Epb41l1 (Band 4.1-like protein 1), Rattus norvegicus [Q9WTP0]

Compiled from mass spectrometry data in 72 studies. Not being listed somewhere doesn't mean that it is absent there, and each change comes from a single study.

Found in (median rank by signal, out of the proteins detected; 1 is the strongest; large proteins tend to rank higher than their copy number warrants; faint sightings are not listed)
medial amygdala: #160 of 4500 (1 study)
medial prefrontal cortex: #220 of 4500 (1 study)
nucleus accumbens: #270 of 5900 (2 studies, 140 to 390)
neurointermediate lobe of pituitary: #320 of 7400 (2 studies, 310 to 330)
hippocampus: #240 of 4000 (11 studies, middle half 210 to 270)
lateral septum: #240 of 3800 (1 study)
neocortex: #220 of 3300 (1 study)
cortical neurons: #300 of 3300 (2 studies, 260 to 330)
frontal cortex: #400 of 5800 (2 studies, 200 to 600)
cerebellum molecular layer: #400 of 5100 (1 study)
cerebral cortex: #390 of 3900 (1 study)
brain: #400 of 2800 (7 studies, 160 to 1000)
cerebellar white matter: #530 of 4900 (1 study)
visual cortex: #350 of 1900 (1 study)
submandibular gland: #630 of 4700 (1 study)
spinal dorsal horn: #540 of 1700 (1 study)
cultured neuronal cells: #1100 of 6300 (1 study)
spinal cord: #1300 of 5500 (4 studies, 580 to 1600)
right atrium: #1400 of 5700 (1 study)
left atrium: #1400 of 5600 (1 study)
kidney: #1600 of 5100 (5 studies, 900 to 3000)
cardiomyocytes: #1700 of 5500 (1 study)
prostate: #1500 of 3900 (1 study)
atrial cardiomyocytes: #1700 of 4400 (1 study)
left ventricle: #1900 of 5400 (1 study)
right ventricle: #2100 of 5300 (1 study)
heart left ventricle: #1700 of 3400 (1 study)
kidney tubules: #2300 of 5900 (1 study)
bone marrow mesenchymal stromal cells: #2600 of 7300 (1 study)
lung: #2200 of 5100 (3 studies, 1500 to 3100)
trigeminal ganglion: #2100 of 4800 (1 study)
liver: #2000 of 3500 (1 study)
PC12 cells: #2200 of 3700 (2 studies, 1800 to 2700)
heart: #2500 of 4600 (5 studies, 830 to 3200)
testis: #1900 of 2800 (1 study)
glomerulus: #3100 of 6200 (1 study)
Sertoli cells: #2900 of 4400 (1 study)
INS-1E cells: #5200 of 10000 (1 study)

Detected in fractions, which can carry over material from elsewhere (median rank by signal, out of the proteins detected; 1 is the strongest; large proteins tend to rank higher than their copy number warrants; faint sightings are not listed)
cultured neurons, membranes: #87 of 2300 (1 study)
frontal cortex, synaptosomes: #210 of 6700 (1 study)
hippocampus, synaptoneurosomes: #200 of 3800 (1 study)
forebrain, postsynaptic density lattice: #100 of 360 (1 study)
striatum, membranes: #260 of 2400 (1 study)
hippocampus, synaptosomes: #250 of 2100 (1 study)
prefrontal cortex, synaptosomes: #260 of 1800 (1 study)
prefrontal cortex, non-synaptic mitochondria: #220 of 960 (1 study)
prefrontal cortex, cytosol: #260 of 1200 (2 studies)

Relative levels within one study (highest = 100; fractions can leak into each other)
brain 100, kidney 23, lung 10, heart 6, down to spleen 5
kidney 100, lung 38
microvascular fragment spheroids 100, angiotumoroids 22

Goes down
angiotumoroid (tumor cells plus microvascular fragments) vs microvascular fragment spheroid, in angiotumoroids of primary rat breast tumor cells co-cultured with adipose-derived microvascular fragments in low-attachment culture vs spheroids of rat adipose-derived microvascular fragments grown in low-attachment culture: 4x (n=4)
1 day of differentiation vs undifferentiated myoblasts, in membrane-enriched fraction of rat L6 myoblast cell line differentiated into myotubes: 1.3x (n=3)
ZSF1 obese HFpEF vs WKY control, in liver of rats: 2.1x (n=5)
Tbx18 transduction vs GFP transduction, in neonatal rat ventricular myocytes in culture: 1.4x (n=5)

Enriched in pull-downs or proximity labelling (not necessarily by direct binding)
wild-type 14-3-3 pull-down vs K49E mutant 14-3-3 pull-down, both with vehicle, in GST-14-3-3 epsilon pull-downs from cortical neuron lysate of embryonic rats: quantified only in WT vehicle (n=3)

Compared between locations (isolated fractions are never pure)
synaptic vesicle fraction vs synaptosome fraction, in Rattus norvegicus brain: 5x lower (n=3)
brain vs liver, in Rattus norvegicus: quantified only in brain (n=3)
nucleus vs total lysate, in Rattus norvegicus INS-1E cells: 1.7x higher (n=3)
kidney vs lung, in Rattus norvegicus: 2.5x higher (n=8, technical repeats)
tubules vs glomeruli, after ex vivo perifusion, in Rattus norvegicus: 2.1x higher (n=3)
left atrium vs left ventricle, in heart tissue of rats: 1.6x higher (n=3)
liver vs brain, in Rattus norvegicus: 20x lower (n=8, technical repeats)
lung vs kidney, in Rattus norvegicus: 2.8x lower (n=4)
right atrium vs right ventricle, in heart tissue of rats: 1.6x higher (n=3)

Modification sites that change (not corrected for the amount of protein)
S510 phosphorylation (Q9WTP0): TPA vs untreated, in differentiated rat L6 myotubes: 4.5x higher (n=3)
S648 and/or S650 phosphorylation (Q9WTP0): hyperosmotic stress vs untreated, in differentiated rat L6 myotubes: 1.8x lower (n=3)